# EPS15 (Epidermal growth factor receptor pathway substrate 15) in Macaca fascicularis [A0A2K5VKA6]

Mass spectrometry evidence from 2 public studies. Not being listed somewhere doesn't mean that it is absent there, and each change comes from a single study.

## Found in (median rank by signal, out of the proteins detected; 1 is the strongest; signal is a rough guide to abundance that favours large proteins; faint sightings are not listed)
• spinal cord — no. 1300 of 5200 (1 study)
• cerebral cortex — no. 2200 of 5300 (1 study)
• liver — no. 2600 of 4300 (1 study)